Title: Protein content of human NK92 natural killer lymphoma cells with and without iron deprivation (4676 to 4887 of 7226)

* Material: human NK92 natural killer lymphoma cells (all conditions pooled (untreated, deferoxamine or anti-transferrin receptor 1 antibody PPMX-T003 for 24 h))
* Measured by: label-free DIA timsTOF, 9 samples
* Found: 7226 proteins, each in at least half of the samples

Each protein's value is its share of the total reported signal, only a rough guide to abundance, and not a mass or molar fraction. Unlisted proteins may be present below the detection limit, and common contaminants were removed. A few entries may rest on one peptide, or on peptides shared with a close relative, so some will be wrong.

4676. HPS6, BLOC-2 complex member HPS6 | 23 ppm
4677. GOLGA8N, Golgin A8 family member N | 23 ppm
4678. STYX, Serine/threonine/tyrosine-interacting protein | 23 ppm
4679. NMRK1, Nicotinamide riboside kinase 1 | 23 ppm
4680. MKRN1, E3 ubiquitin-protein ligase makorin-1 | 23 ppm, seen in 8 of 9
4681. GGA3, ADP-ribosylation factor-binding protein GGA3 | 23 ppm
4682. RSF1, Remodeling and spacing factor 1 | 23 ppm
4683. CIAO3, Cytosolic iron-sulfur assembly component 3 | 23 ppm
4684. IRF2, Interferon regulatory factor 2 | 23 ppm
4685. HAUS7, HAUS augmin-like complex subunit 7 | 23 ppm
4686. ABCC1, Multidrug resistance-associated protein 1 | 23 ppm
4687. APOL1, APOL1 protein | 23 ppm
4688. TAF5L, TAF5-like RNA polymerase II p300/CBP-associated factor-associated factor 65 kDa subunit 5L | 23 ppm
4689. IFIT1, Antiviral innate immune response effector IFIT1 | 23 ppm
4690. CAMK2D, Calcium/calmodulin-dependent protein kinase type II subunit delta | 23 ppm
4691. TP53, Cellular tumor antigen p53 | 23 ppm
4692. FAR2, Fatty acyl-CoA reductase 2 | 23 ppm
4693. GOLGA3, Golgin subfamily A member 3 | 23 ppm
4694. RAB4A, Ras-related protein Rab-4A | 23 ppm
4695. GALNS, N-acetylgalactosamine-6-sulfatase | 23 ppm
4696. ZDHHC12, Palmitoyltransferase ZDHHC12 | 23 ppm
4697. GCDH, Glutaryl-CoA dehydrogenase, mitochondrial | 23 ppm
4698. AIRIM, AFG2-interacting ribosome maturation factor | 23 ppm
4699. ABHD3, Phospholipase ABHD3 | 23 ppm
4700. GPATCH11, G patch domain-containing protein 11 | 23 ppm
4701. ACAD8, Isobutyryl-CoA dehydrogenase, mitochondrial | 23 ppm
4702. SLC25A30, Kidney mitochondrial carrier protein 1 | 23 ppm
4703. PTPN12, Tyrosine-protein phosphatase non-receptor type 12 | 23 ppm
4704. MEN1, Menin | 23 ppm
4705. LZTS1, Leucine zipper putative tumor suppressor 1 | 23 ppm
4706. STRBP, Spermatid perinuclear RNA-binding protein | 23 ppm
4707. C8orf82, UPF0598 protein C8orf82 | 23 ppm
4708. CDCA5, Sororin | 23 ppm
4709. C11orf68, UPF0696 protein C11orf68 | 23 ppm
4710. NCOA3, Nuclear receptor coactivator 3 | 23 ppm
4711. GNE, Bifunctional UDP-N-acetylglucosamine 2-epimerase/N-acetylmannosamine kinase | 23 ppm
4712. TSC2, Tuberin | 23 ppm
4713. ZNF654, Zinc finger protein 654 | 23 ppm
4714. PI4K2A, Phosphatidylinositol 4-kinase type 2-alpha | 23 ppm
4715. WAC, WW domain-containing adapter protein with coiled-coil | 23 ppm
4716. TWNK, Twinkle mtDNA helicase | 23 ppm
4717. DNAJC16, DnaJ homolog subfamily C member 16 | 23 ppm
4718. pk, Protein kinase | 23 ppm, seen in 8 of 9
4719. OIP5, Protein Mis18-beta | 23 ppm
4720. USP38, Ubiquitin carboxyl-terminal hydrolase 38 | 23 ppm
4721. IL27RA, Interleukin-27 receptor subunit alpha | 23 ppm, seen in 8 of 9
4722. MICAL1, [F-actin]-monooxygenase MICAL1 | 23 ppm
4723. H4C1, Histone H4 | 22 ppm
4724. CCNA2, Cyclin-A2 | 22 ppm
4725. ATXN2, Ataxin 2 | 22 ppm
4726. GPR155, Lysosomal cholesterol signaling protein | 22 ppm
4727. TXNDC16, Thioredoxin domain-containing protein 16 | 22 ppm
4728. TRIM5, Tripartite motif-containing protein 5 | 22 ppm
4729. RRM2B, Ribonucleoside-diphosphate reductase subunit M2 B | 22 ppm
4730. LEPROT, Leptin receptor gene-related protein | 22 ppm
4731. FTSJ1, tRNA (cytidine(32)/guanosine(34)-2'-O)-methyltransferase | 22 ppm
4732. RNF169, E3 ubiquitin-protein ligase RNF169 | 22 ppm
4733. PDPK1, 3-phosphoinositide-dependent protein kinase 1 | 22 ppm
4734. GABPA, GA-binding protein alpha chain | 22 ppm
4735. SPG7, Mitochondrial inner membrane m-AAA protease component paraplegin | 22 ppm
4736. LOC392652, Similar to RP9 protein | 22 ppm
4737. TNIP1, TNFAIP3-interacting protein 1 | 22 ppm
4738. PRC1, Protein regulator of cytokinesis 1 | 22 ppm
4739. ELL2, RNA polymerase II elongation factor ELL2 | 22 ppm
4740. NAF1, H/ACA ribonucleoprotein complex non-core subunit NAF1 | 22 ppm
4741. FEM1B, Protein fem-1 homolog B | 22 ppm
4742. POM121C, Nuclear envelope pore membrane protein POM 121C | 22 ppm
4743. TAX1BP1, Tax1-binding protein 1 | 22 ppm
4744. ZMYND8, MYND-type zinc finger-containing chromatin reader ZMYND8 | 22 ppm
4745. BAK1, Bcl-2 homologous antagonist/killer | 22 ppm
4746. NSUN3, tRNA (cytosine(34)-C(5))-methyltransferase, mitochondrial | 22 ppm
4747. PEX26C457G+C861del, Pex26pL153V/fs/Ter | 22 ppm
4748. ABT1, Activator of basal transcription 1 | 22 ppm
4749. EHHADH, Peroxisomal bifunctional enzyme | 22 ppm
4750. POLG, DNA polymerase subunit gamma-1 | 22 ppm
4751. RALGAPA2, Ral GTPase-activating protein subunit alpha-2 | 22 ppm
4752. LRRC1, Leucine-rich repeat-containing protein 1 | 22 ppm
4753. C15orf40, UPF0235 protein C15orf40 | 22 ppm
4754. UBXN8, UBX domain-containing protein 8 | 22 ppm
4755. HS1BP3, HCLS1-binding protein 3 | 22 ppm
4756. EEF1AKMT4, EEF1A lysine methyltransferase 4 | 22 ppm
4757. B4DRU3, cDNA FLJ58111, highly similar to Plexin-D1 | 22 ppm
4758. PMAIP1, Phorbol-12-myristate-13-acetate-induced protein 1 | 22 ppm
4759. ABCB11, Bile salt export pump | 22 ppm
4760. ANKRD52, Serine/threonine-protein phosphatase 6 regulatory ankyrin repeat subunit C | 22 ppm
4761. FOSL2, Fos-related antigen 2 | 22 ppm
4762. RAB29, Ras-related protein Rab-7L1 | 22 ppm
4763. WBP4, WW domain-binding protein 4 | 22 ppm
4764. KCTD9, BTB/POZ domain-containing protein KCTD9 | 22 ppm
4765. SLC7A6OS, Probable RNA polymerase II nuclear localization protein SLC7A6OS | 22 ppm, seen in 8 of 9
4766. IMPACT, Protein IMPACT | 22 ppm
4767. BUB1, Mitotic checkpoint serine/threonine-protein kinase BUB1 | 22 ppm
4768. KDM5A, Lysine-specific demethylase 5A | 22 ppm
4769. RANBP6, Ran-binding protein 6 | 22 ppm
4770. EIF4ENIF1, Eukaryotic translation initiation factor 4E transporter | 22 ppm
4771. TGOLN2, Trans-golgi network protein 2 | 22 ppm
4772. GCAT, 2-amino-3-ketobutyrate coenzyme A ligase, mitochondrial | 22 ppm
4773. B4DUX0, cDNA FLJ60167, highly similar to Cytosolic acyl coenzyme A thioester hydrolase | 22 ppm
4774. NEDD8-MDP1, NEDD8-MDP1 readthrough | 22 ppm, seen in 8 of 9
4775. PRMT7, Protein arginine N-methyltransferase 7 | 22 ppm
4776. AFTPH, Aftiphilin | 22 ppm
4777. ERCC8, DNA excision repair protein ERCC-8 | 22 ppm
4778. F8A1, 40-kDa huntingtin-associated protein | 22 ppm
4779. HIP1, Huntingtin-interacting protein 1 | 22 ppm
4780. GMFB, Glia maturation factor beta | 22 ppm
4781. KIAA0415, KIAA0415 gene product | 22 ppm
4782. LETMD1, LETM1 domain-containing protein 1 | 22 ppm
4783. WDR62, WD repeat domain 62 | 22 ppm
4784. BRD3, Bromodomain-containing protein 3 | 22 ppm
4785. ECD, Protein ecdysoneless homolog | 22 ppm
4786. ALDH4A1, Delta-1-pyrroline-5-carboxylate dehydrogenase, mitochondrial | 22 ppm
4787. UBN2, Ubinuclein-2 | 22 ppm
4788. SLC25A33, Solute carrier family 25 member 33 | 22 ppm
4789. BDH2, Dehydrogenase/reductase SDR family member 6 | 22 ppm
4790. ALG11, GDP-Man:Man(3)GlcNAc(2)-PP-Dol alpha-1,2-mannosyltransferase | 22 ppm
4791. THAP11, THAP domain-containing protein 11 | 22 ppm
4792. ASDURF, ASNSD1 upstream open reading frame protein | 22 ppm
4793. CRTC1, CREB-regulated transcription coactivator 1 | 22 ppm
4794. MTFR2, Mitochondrial fission regulator 2 | 22 ppm
4795. CCDC6, Coiled-coil domain-containing protein 6 | 22 ppm
4796. AGPAT5, 1-acyl-sn-glycerol-3-phosphate acyltransferase epsilon | 22 ppm
4797. TMEM101, Transmembrane protein 101 | 22 ppm
4798. FIRRM, FIGNL1-interacting regulator of recombination and mitosis | 22 ppm
4799. PPP1R35, Protein phosphatase 1 regulatory subunit 35 | 22 ppm
4800. ARL6, ADP-ribosylation factor-like protein 6 | 22 ppm
4801. AP4M1, AP-4 complex subunit mu-1 | 22 ppm
4802. NDUFAF6, NADH dehydrogenase (ubiquinone) complex I, assembly factor 6 | 22 ppm
4803. GORAB, RAB6-interacting golgin | 22 ppm
4804. CRYZL1, Quinone oxidoreductase-like protein 1 | 22 ppm
4805. TOMM40L, Mitochondrial import receptor subunit TOM40B | 22 ppm
4806. NFKB2, Nuclear factor NF-kappa-B p100 subunit | 22 ppm
4807. NDUFS6, NADH dehydrogenase [ubiquinone] iron-sulfur protein 6, mitochondrial | 22 ppm
4808. RAB28, Ras-related protein Rab-28 | 22 ppm
4809. SLC31A1, High affinity copper uptake protein 1 | 22 ppm
4810. MCRS1, Microspherule protein 1 | 22 ppm
4811. UTP23, rRNA-processing protein UTP23 homolog | 22 ppm
4812. ZFP91, E3 ubiquitin-protein ligase ZFP91 | 22 ppm
4813. MED19, Mediator of RNA polymerase II transcription subunit 19 | 22 ppm
4814. KANSL1, KAT8 regulatory NSL complex subunit 1 | 22 ppm
4815. MLLT1, Protein ENL | 22 ppm
4816. SPICE1, Spindle and centriole-associated protein 1 | 22 ppm
4817. TRIM11, E3 ubiquitin-protein ligase TRIM11 | 22 ppm
4818. RFK, Riboflavin kinase | 22 ppm
4819. MUL1, Mitochondrial ubiquitin ligase activator of NFKB 1 | 22 ppm
4820. Q9HBB3, 60S ribosomal protein L6 | 22 ppm, seen in 7 of 9
4821. CPD, Carboxypeptidase D | 22 ppm
4822. TRMT2B, tRNA (uracil-5-)-methyltransferase homolog B | 22 ppm
4823. TMC6, Transmembrane channel-like protein 6 | 22 ppm
4824. HZGJ, Dynein axonemal assembly factor 10 | 21 ppm
4825. RECQL5, ATP-dependent DNA helicase Q5 | 21 ppm
4826. ZNG1A, Zinc-regulated GTPase metalloprotein activator 1A | 21 ppm
4827. TSEN15, tRNA-splicing endonuclease subunit Sen15 | 21 ppm
4828. GRINL1A, Alternative protein GRINL1A | 21 ppm
4829. PARP12, Protein mono-ADP-ribosyltransferase PARP12 | 21 ppm
4830. CIT, Citron Rho-interacting kinase | 21 ppm
4831. OTULINL, Inactive ubiquitin thioesterase OTULINL | 21 ppm
4832. VCPKMT, Protein N-lysine methyltransferase METTL21D | 21 ppm
4833. MLLT3, Protein AF-9 | 21 ppm
4834. B4E2V3, non-specific serine/threonine protein kinase | 21 ppm
4835. KCTD20, BTB/POZ domain-containing protein KCTD20 | 21 ppm, seen in 8 of 9
4836. MON1B, Vacuolar fusion protein MON1 homolog B | 21 ppm
4837. TMEM160, Transmembrane protein 160 | 21 ppm
4838. RBM33, RNA-binding protein 33 | 21 ppm
4839. CLEC2B, C-type lectin domain family 2 member B | 21 ppm
4840. UTY, [histone H3]-trimethyl-L-lysine(27) demethylase | 21 ppm
4841. PIGG, GPI ethanolamine phosphate transferase 2, catalytic subunit | 21 ppm
4842. C1D, Nuclear nucleic acid-binding protein C1D | 21 ppm
4843. CIAO2A, Cytosolic iron-sulfur assembly component 2A | 21 ppm
4844. MECP2, Methyl-CpG-binding protein 2 | 21 ppm
4845. CDC42SE1, CDC42 small effector protein 1 | 21 ppm
4846. MMACHC, Cyanocobalamin reductase / alkylcobalamin dealkylase | 21 ppm
4847. TBC1D10A, TBC1 domain family member 10A | 21 ppm
4848. CARD6, Caspase recruitment domain-containing protein 6 | 21 ppm
4849. RIPK2, Receptor-interacting serine/threonine-protein kinase 2 | 21 ppm
4850. RAD54B, DNA repair and recombination protein RAD54B | 21 ppm
4851. BTN2A1, Butyrophilin subfamily 2 member A1 | 21 ppm
4852. SPEN, Msx2-interacting protein | 21 ppm
4853. GNPTAB, N-acetylglucosamine-1-phosphotransferase subunits alpha/beta | 21 ppm
4854. PIGN, GPI ethanolamine phosphate transferase 1 | 21 ppm
4855. SPRYD7, SPRY domain-containing protein 7 | 21 ppm
4856. CCDC82, Coiled-coil domain-containing protein 82 | 21 ppm
4857. PAFAH2, Platelet-activating factor acetylhydrolase 2, cytoplasmic | 21 ppm
4858. CD74, HLA class II histocompatibility antigen gamma chain | 21 ppm
4859. A8K545, Rab proteins geranylgeranyltransferase component A | 21 ppm
4860. BPGM, Bisphosphoglycerate mutase | 21 ppm
4861. NDUFAF3, NADH dehydrogenase [ubiquinone] 1 alpha subcomplex assembly factor 3 | 21 ppm
4862. WRAP73, WD repeat-containing protein WRAP73 | 21 ppm
4863. KIF13B, Kinesin-like protein KIF13B | 21 ppm
4864. FAHD1, Oxaloacetate tautomerase FAHD1, mitochondrial | 21 ppm, seen in 8 of 9
4865. CYB561D2, Transmembrane reductase CYB561D2 | 21 ppm
4866. GNS, N-acetylglucosamine-6-sulfatase | 21 ppm
4867. SNX10, Sorting nexin-10 | 21 ppm
4868. HACD4, Very-long-chain (3R)-3-hydroxyacyl-CoA dehydratase 4 | 21 ppm
4869. TIMP1, Metalloproteinase inhibitor 1 | 21 ppm
4870. KBTBD8, Kelch repeat and BTB domain-containing protein 8 | 21 ppm
4871. PTPN2, Tyrosine-protein phosphatase non-receptor type 2 | 21 ppm
4872. KDM4B, Lysine-specific demethylase 4B | 21 ppm
4873. SMG6, Telomerase-binding protein EST1A | 21 ppm
4874. DPY19L3, Protein C-mannosyl-transferase DPY19L3 | 21 ppm
4875. PRKCD, Protein kinase C delta type | 21 ppm
4876. PRDM10, PR domain zinc finger protein 10 | 21 ppm
4877. DESI2, Deubiquitinase DESI2 | 21 ppm
4878. CEBPB, CCAAT/enhancer-binding protein beta | 21 ppm
4879. SDHAF3, Succinate dehydrogenase assembly factor 3, mitochondrial | 21 ppm, seen in 8 of 9
4880. NUS1, Dehydrodolichyl diphosphate synthase complex subunit NUS1 | 21 ppm
4881. TMBIM6, Bax inhibitor 1 | 21 ppm
4882. CETN3, Centrin-3 | 21 ppm
4883. COG6, Conserved oligomeric Golgi complex subunit 6 | 21 ppm
4884. CLTB, Clathrin light chain B | 21 ppm
4885. TOR1B, Torsin-1B | 21 ppm
4886. SDF2L1, Stromal cell-derived factor 2-like protein 1 | 21 ppm
4887. RANBP10, Ran-binding protein 10 | 21 ppm